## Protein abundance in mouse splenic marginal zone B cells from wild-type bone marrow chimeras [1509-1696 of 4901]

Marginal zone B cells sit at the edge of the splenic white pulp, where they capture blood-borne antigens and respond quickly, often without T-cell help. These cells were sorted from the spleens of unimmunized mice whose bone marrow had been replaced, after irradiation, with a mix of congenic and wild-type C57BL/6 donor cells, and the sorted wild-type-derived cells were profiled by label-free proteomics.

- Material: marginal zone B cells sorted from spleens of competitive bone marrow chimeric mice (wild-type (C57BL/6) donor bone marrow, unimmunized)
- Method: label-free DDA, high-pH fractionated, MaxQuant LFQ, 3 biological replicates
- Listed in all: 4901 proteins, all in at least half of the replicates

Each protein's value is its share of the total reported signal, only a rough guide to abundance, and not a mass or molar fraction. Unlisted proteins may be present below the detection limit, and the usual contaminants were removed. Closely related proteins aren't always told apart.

| rank | symbol | protein name | amount (ppm) | detected in |
| --- | --- | --- | --- | --- |
| 1509 | Mesd | LRP chaperone MESD | 68 | 3/3 |
| 1510 | Nup98 | Nuclear pore complex protein Nup98-Nup96 | 68 | 3/3 |
| 1511 | Pmpcb | Mitochondrial-processing peptidase subunit beta | 68 | 3/3 |
| 1512 | Cpsf1 | Cleavage and polyadenylation specificity factor subunit 1 | 68 | 3/3 |
| 1513 | Arhgap1 | Rho GTPase-activating protein 1 | 67 | 3/3 |
| 1514 | Snx12 | Sorting nexin-12 | 67 | 3/3 |
| 1515 | Rpia | Ribose-5-phosphate isomerase | 67 | 3/3 |
| 1516 | Map3k5 | Mitogen-activated protein kinase kinase kinase 5 | 67 | 3/3 |
| 1517 | Gdi1 | Rab GDP dissociation inhibitor alpha | 67 | 3/3 |
| 1518 | Cdkn1b | Cyclin-dependent kinase inhibitor 1B | 67 | 3/3 |
| 1519 | Srp72 | Signal recognition particle subunit SRP72 | 67 | 3/3 |
| 1520 | Lonp1 | Lon protease homolog, mitochondrial | 67 | 3/3 |
| 1521 | Dcun1d1 | DCN1-like protein 1 | 67 | 3/3 |
| 1522 | Irf5 | Interferon regulatory factor 5 | 67 | 3/3 |
| 1523 | Elf1 | ETS-related transcription factor Elf-1 | 67 | 3/3 |
| 1524 | Ets1 | Protein C-ets-1 | 67 | 3/3 |
| 1525 | Cdk11b | Cyclin-dependent kinase 11B | 67 | 3/3 |
| 1526 | Ccdc12 | Coiled-coil domain-containing protein 12 | 67 | 3/3 |
| 1527 | Lsm14a | Protein LSM14 homolog A | 67 | 3/3 |
| 1528 | Ubl5 | Ubiquitin-like protein 5 | 67 | 3/3 |
| 1529 | Npepps | Puromycin-sensitive aminopeptidase | 67 | 3/3 |
| 1530 | Manf | Mesencephalic astrocyte-derived neurotrophic factor | 67 | 3/3 |
| 1531 | Nfs1 | Cysteine desulfurase | 67 | 3/3 |
| 1532 | Kpna3 | Importin subunit alpha-4 | 67 | 3/3 |
| 1533 | Traf3ip3 | TRAF3-interacting JNK-activating modulator | 67 | 3/3 |
| 1534 | Pitrm1 | Presequence protease, mitochondrial | 67 | 3/3 |
| 1535 | Ap1g1 | AP-1 complex subunit gamma-1 | 67 | 3/3 |
| 1536 | Nop2 | 28S rRNA (cytosine-C(5))-methyltransferase | 67 | 3/3 |
| 1537 | Kmo | Kynurenine 3-monooxygenase | 66 | 3/3 |
| 1538 | Cbr4 | 3-oxoacyl-[acyl-carrier-protein] reductase | 66 | 3/3 |
| 1539 | Exosc1 | Exosome complex component CSL4 | 66 | 3/3 |
| 1540 | Dnm1l | Dynamin-1-like protein | 66 | 3/3 |
| 1541 | Toe1 | Target of EGR1 protein 1 | 66 | 3/3 |
| 1542 | Bop1 | Ribosome biogenesis protein BOP1 | 66 | 3/3 |
| 1543 | Cwc22 | Pre-mRNA-splicing factor CWC22 homolog | 66 | 3/3 |
| 1544 | Ipo4 | Importin-4 | 66 | 3/3 |
| 1545 | Exosc9 | Exosome complex component RRP45 | 66 | 3/3 |
| 1546 | Cnot1 | CCR4-NOT transcription complex subunit 1 | 66 | 3/3 |
| 1547 | Msra | Mitochondrial peptide methionine sulfoxide reductase | 66 | 3/3 |
| 1548 | Nrbp1 | Nuclear receptor-binding protein | 66 | 3/3 |
| 1549 | Lamtor3 | Ragulator complex protein LAMTOR3 | 66 | 3/3 |
| 1550 | Ak3 | GTP:AMP phosphotransferase AK3, mitochondrial | 66 | 3/3 |
| 1551 | Zc3h18 | Zinc finger CCCH domain-containing protein 18 | 66 | 3/3 |
| 1552 | Preb | Guanine nucleotide-exchange factor SEC12 | 66 | 3/3 |
| 1553 | Banf1 | Barrier-to-autointegration factor | 66 | 3/3 |
| 1554 | Parn | Poly(A)-specific ribonuclease PARN | 66 | 3/3 |
| 1555 | Arpp19 | cAMP-regulated phosphoprotein 19 | 66 | 3/3 |
| 1556 | Glg1 | Golgi apparatus protein 1 | 66 | 3/3 |
| 1557 | Prmt5 | Protein arginine N-methyltransferase 5 | 66 | 3/3 |
| 1558 | Ifi203 | Interferon-activable protein 203 | 65 | 3/3 |
| 1559 | Otulin | Ubiquitin thioesterase otulin | 65 | 3/3 |
| 1560 | Tbcb | Tubulin-folding cofactor B | 65 | 3/3 |
| 1561 | Rap1gds1 | Rap1 GTPase-GDP dissociation stimulator 1 | 65 | 3/3 |
| 1562 | Rbm22 | Pre-mRNA-splicing factor RBM22 | 65 | 3/3 |
| 1563 | Ppih | Peptidyl-prolyl cis-trans isomerase H | 65 | 3/3 |
| 1564 | Taok3 | Serine/threonine-protein kinase TAO3 | 65 | 3/3 |
| 1565 | Ctnnbl1 | Beta-catenin-like protein 1 | 65 | 3/3 |
| 1566 | Gnpda1 | Glucosamine-6-phosphate deaminase 1 | 65 | 3/3 |
| 1567 | Brd4 | Bromodomain-containing protein 4 | 65 | 3/3 |
| 1568 | Rad21 | Double-strand-break repair protein rad21 homolog | 65 | 3/3 |
| 1569 | Gatad2a | Transcriptional repressor p66 alpha | 65 | 3/3 |
| 1570 | Sec11c | Signal peptidase complex catalytic subunit SEC11C | 65 | 3/3 |
| 1571 | Opa1 | Dynamin-like GTPase OPA1, mitochondrial | 65 | 3/3 |
| 1572 | Etfdh | Electron transfer flavoprotein-ubiquinone oxidoreductase, mitochondrial | 65 | 3/3 |
| 1573 | Yy1 | Transcriptional repressor protein YY1 | 65 | 3/3 |
| 1574 | Fkbp15 | FK506-binding protein 15 | 65 | 3/3 |
| 1575 | Gabarapl2 | Gamma-aminobutyric acid receptor-associated protein-like 2 | 65 | 3/3 |
| 1576 | Mars1 | Methionine--tRNA ligase, cytoplasmic | 65 | 3/3 |
| 1577 | Smarce1 | SWI/SNF-related matrix-associated actin-dependent regulator of chromatin subfamily E member 1 | 65 | 3/3 |
| 1578 | Wars1 | Tryptophan--tRNA ligase, cytoplasmic | 65 | 3/3 |
| 1579 | Naxe | NAD(P)H-hydrate epimerase | 65 | 3/3 |
| 1580 | Cetn2 | Centrin-2 | 65 | 3/3 |
| 1581 | Chlsn | Cholesin | 64 | 3/3 |
| 1582 | Ahcyl2 | Putative adenosylhomocysteinase 3 | 64 | 3/3 |
| 1583 | Ldah | Lipid droplet-associated hydrolase | 64 | 3/3 |
| 1584 | Mpst | 3-mercaptopyruvate sulfurtransferase | 64 | 3/3 |
| 1585 | Pdcd5 | Programmed cell death protein 5 | 64 | 3/3 |
| 1586 | Cnrip1 | CB1 cannabinoid receptor-interacting protein 1 | 64 | 3/3 |
| 1587 | Qrich1 | Transcriptional regulator QRICH1 | 64 | 3/3 |
| 1588 | Mphosph8 | M-phase phosphoprotein 8 | 64 | 3/3 |
| 1589 | Rnf114 | E3 ubiquitin-protein ligase RNF114 | 64 | 3/3 |
| 1590 | Hibch | 3-hydroxyisobutyryl-CoA hydrolase, mitochondrial | 64 | 3/3 |
| 1591 | Nup153 | Nuclear pore complex protein Nup153 | 64 | 3/3 |
| 1592 | Nceh1 | Neutral cholesterol ester hydrolase 1 | 64 | 3/3 |
| 1593 | Ostc | Oligosaccharyltransferase complex subunit OSTC | 64 | 2/3 |
| 1594 | FAM120A | Constitutive coactivator of PPAR-gamma-like protein 1 | 64 | 3/3 |
| 1595 | Bud31 | Protein BUD31 homolog | 64 | 3/3 |
| 1596 | Mogs | Mannosyl-oligosaccharide glucosidase | 63 | 3/3 |
| 1597 | Tspo | Translocator protein | 63 | 2/3 |
| 1598 | Dad1 | Dolichyl-diphosphooligosaccharide--protein glycosyltransferase subunit DAD1 | 63 | 3/3 |
| 1599 | Evi2b | Protein EVI2B | 63 | 3/3 |
| 1600 | Ptgr2 | Prostaglandin reductase 2 | 63 | 3/3 |
| 1601 | Gnai3 | Guanine nucleotide-binding protein G(i) subunit alpha-3 | 63 | 3/3 |
| 1602 | Cnn3 | Calponin-3 | 63 | 3/3 |
| 1603 | Mrto4 | mRNA turnover protein 4 homolog | 63 | 3/3 |
| 1604 | Tma16 | Translation machinery-associated protein 16 | 63 | 3/3 |
| 1605 | Prep | Prolyl endopeptidase | 63 | 3/3 |
| 1606 | Senp7 | Sentrin-specific protease 7 | 63 | 3/3 |
| 1607 | Erap1 | Endoplasmic reticulum aminopeptidase 1 | 63 | 3/3 |
| 1608 | Prpf38a | Pre-mRNA-splicing factor 38A | 63 | 3/3 |
| 1609 | Ccdc50 | Coiled-coil domain-containing protein 50 | 63 | 3/3 |
| 1610 | Ubfd1 | Ubiquitin domain-containing protein UBFD1 | 63 | 3/3 |
| 1611 | Edc4 | Enhancer of mRNA-decapping protein 4 | 63 | 3/3 |
| 1612 | Qars1 | Glutamine--tRNA ligase | 63 | 3/3 |
| 1613 | Tle3 | Transducin-like enhancer protein 3 | 62 | 3/3 |
| 1614 | Cad | Multifunctional protein CAD | 62 | 3/3 |
| 1615 | Bphl | Serine hydrolase BPHL | 62 | 3/3 |
| 1616 | Btaf1 | B-TFIID TATA-box binding protein associated factor 1 | 62 | 3/3 |
| 1617 | Tars1 | Threonine--tRNA ligase 1, cytoplasmic | 62 | 3/3 |
| 1618 | Hmgcl | Hydroxymethylglutaryl-CoA lyase, mitochondrial | 62 | 3/3 |
| 1619 | Gm2a | Ganglioside GM2 activator | 62 | 3/3 |
| 1620 | Bcap29 | B-cell receptor-associated protein 29 | 62 | 3/3 |
| 1621 | Ppp1cc | Serine/threonine-protein phosphatase PP1-gamma catalytic subunit | 62 | 3/3 |
| 1622 | Cyp4f3 | Cytochrome P450 4F3 | 62 | 3/3 |
| 1623 | Naa15 | N-alpha-acetyltransferase 15, NatA auxiliary subunit | 62 | 3/3 |
| 1624 | Agpat3 | 1-acyl-sn-glycerol-3-phosphate acyltransferase gamma | 62 | 3/3 |
| 1625 | Uck1 | Uridine-cytidine kinase 1 | 62 | 3/3 |
| 1626 | Dglucy | D-glutamate cyclase, mitochondrial | 62 | 3/3 |
| 1627 | Ubxn7 | UBX domain-containing protein 7 | 62 | 3/3 |
| 1628 | Pfdn2 | Prefoldin subunit 2 | 62 | 3/3 |
| 1629 | Gatad2b | Transcriptional repressor p66-beta | 62 | 3/3 |
| 1630 | Chmp1b2 | Charged multivesicular body protein 1B2 | 62 | 3/3 |
| 1631 | Prxl2a | Peroxiredoxin-like 2A | 62 | 3/3 |
| 1632 | Tmed5 | Transmembrane emp24 domain-containing protein 5 | 61 | 3/3 |
| 1633 | Cdk5rap3 | CDK5 regulatory subunit-associated protein 3 | 61 | 3/3 |
| 1634 | Gyg1 | Glycogenin-1 | 61 | 3/3 |
| 1635 | Gtf2f1 | General transcription factor IIF subunit 1 | 61 | 3/3 |
| 1636 | Cd36 | Platelet glycoprotein 4 | 61 | 3/3 |
| 1637 | Prpf3 | U4/U6 small nuclear ribonucleoprotein Prp3 | 61 | 3/3 |
| 1638 | Utp15 | U3 small nucleolar RNA-associated protein 15 homolog | 61 | 3/3 |
| 1639 | Sec31a | Protein transport protein Sec31A | 61 | 3/3 |
| 1640 | Babam1 | BRISC and BRCA1-A complex member 1 | 61 | 3/3 |
| 1641 | Hip1r | Huntingtin-interacting protein 1-related protein | 61 | 3/3 |
| 1642 | Foxp1 | Forkhead box protein P1 | 61 | 3/3 |
| 1643 | Rae1 | mRNA export factor | 61 | 3/3 |
| 1644 | Vta1 | Vacuolar protein sorting-associated protein VTA1 homolog | 61 | 3/3 |
| 1645 | Mthfs | 5-formyltetrahydrofolate cyclo-ligase | 61 | 3/3 |
| 1646 | Tm9sf3 | Transmembrane 9 superfamily member 3 | 61 | 3/3 |
| 1647 | Pin4 | Peptidyl-prolyl cis-trans isomerase NIMA-interacting 4 | 61 | 2/3 |
| 1648 | Irf2bpl | Probable E3 ubiquitin-protein ligase IRF2BPL | 61 | 3/3 |
| 1649 | Tomm40 | Mitochondrial import receptor subunit TOM40 homolog | 61 | 3/3 |
| 1650 | Eml2 | Echinoderm microtubule-associated protein-like 2 | 61 | 3/3 |
| 1651 | Uso1 | General vesicular transport factor p115 | 60 | 3/3 |
| 1652 | Fam50a | Protein FAM50A | 60 | 3/3 |
| 1653 | Ncbp3 | Nuclear cap-binding protein subunit 3 | 60 | 3/3 |
| 1654 | Rbm4 | RNA-binding protein 4 | 60 | 3/3 |
| 1655 | Arl8a | ADP-ribosylation factor-like protein 8A | 60 | 3/3 |
| 1656 | Tial1 | Nucleolysin TIAR | 60 | 3/3 |
| 1657 | Aip | AH receptor-interacting protein | 60 | 3/3 |
| 1658 | Snx1 | Sorting nexin-1 | 60 | 3/3 |
| 1659 | Acat2 | Acetyl-CoA acetyltransferase, cytosolic | 60 | 3/3 |
| 1660 | Cops3 | COP9 signalosome complex subunit 3 | 60 | 3/3 |
| 1661 | Htatsf1 | 17S U2 SnRNP complex component HTATSF1 | 60 | 3/3 |
| 1662 | Afg3l2 | Mitochondrial inner membrane m-AAA protease component AFG3L2 | 60 | 3/3 |
| 1663 | Kpna1 | Importin subunit alpha-5 | 60 | 3/3 |
| 1664 | Ilkap | Integrin-linked kinase-associated serine/threonine phosphatase 2C | 60 | 3/3 |
| 1665 | G3bp1 | Ras GTPase-activating protein-binding protein 1 | 60 | 3/3 |
| 1666 | Emg1 | Ribosomal RNA small subunit methyltransferase NEP1 | 60 | 3/3 |
| 1667 | Get3 | ATPase GET3 | 60 | 3/3 |
| 1668 | Galk2 | N-acetylgalactosamine kinase | 60 | 3/3 |
| 1669 | Gtf2b | Transcription initiation factor IIB | 60 | 3/3 |
| 1670 | Srp68 | Signal recognition particle subunit SRP68 | 60 | 3/3 |
| 1671 | Asrgl1 | Isoaspartyl peptidase/L-asparaginase | 60 | 3/3 |
| 1672 | Vcl | Vinculin | 60 | 3/3 |
| 1673 | Nae1 | NEDD8-activating enzyme E1 regulatory subunit | 60 | 3/3 |
| 1674 | Cdc73 | Parafibromin | 60 | 3/3 |
| 1675 | Yars1 | Tyrosine--tRNA ligase, cytoplasmic | 60 | 3/3 |
| 1676 | Ikbkb | Inhibitor of nuclear factor kappa-B kinase subunit beta | 60 | 3/3 |
| 1677 | Bcl2l13 | Bcl-2-like protein 13 | 60 | 3/3 |
| 1678 | Eefsec | Selenocysteine-specific elongation factor | 59 | 3/3 |
| 1679 | Stag2 | Cohesin subunit SA-2 | 59 | 3/3 |
| 1680 | Morc3 | MORC family CW-type zinc finger protein 3 | 59 | 3/3 |
| 1681 | Zc3h12d | Probable ribonuclease ZC3H12D | 59 | 3/3 |
| 1682 | Vwa5a | von Willebrand factor A domain-containing protein 5A | 59 | 3/3 |
| 1683 | Cd2bp2 | CD2 antigen cytoplasmic tail-binding protein 2 | 59 | 3/3 |
| 1684 | Arfgap2 | ADP-ribosylation factor GTPase-activating protein 2 | 59 | 3/3 |
| 1685 | Septin2 | Septin-2 | 59 | 3/3 |
| 1686 | Trim25 | E3 ubiquitin/ISG15 ligase TRIM25 | 59 | 3/3 |
| 1687 | Jagn1 | Protein jagunal homolog 1 | 59 | 3/3 |
| 1688 | Mapk14 | Mitogen-activated protein kinase 14 | 59 | 3/3 |
| 1689 | Mapkapk2 | MAP kinase-activated protein kinase 2 | 59 | 3/3 |
| 1690 | Prp4k | Serine/threonine-protein kinase PRP4 homolog | 59 | 3/3 |
| 1691 | Gsdmd | Gasdermin-D | 58 | 3/3 |
| 1692 | Gosr2 | Golgi SNAP receptor complex member 2 | 58 | 3/3 |
| 1693 | Acox3 | Peroxisomal acyl-coenzyme A oxidase 3 | 58 | 3/3 |
| 1694 | Adpgk | ADP-dependent glucokinase | 58 | 3/3 |
| 1695 | Hddc2 | 5'-deoxynucleotidase HDDC2 | 58 | 3/3 |
| 1696 | Cnot3 | CCR4-NOT transcription complex subunit 3 | 58 | 3/3 |